# aconitate hydratase (PA14_53970), Pseudomonas aeruginosa

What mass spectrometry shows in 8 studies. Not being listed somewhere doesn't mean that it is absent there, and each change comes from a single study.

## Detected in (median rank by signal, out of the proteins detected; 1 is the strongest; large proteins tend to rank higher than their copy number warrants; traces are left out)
cultured cells; rank 440 of 2600 (7 studies, 110 to 660)

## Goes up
Pseudomonas aeruginosa PA14 liquid cultures | 6 h vs 1 h of growth | 2.3× (n=4)

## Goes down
Pseudomonas aeruginosa PA14 cells grown in metal-replete chemically defined medium | 10 µM calprotectin vs untreated | 1.6× (n=5)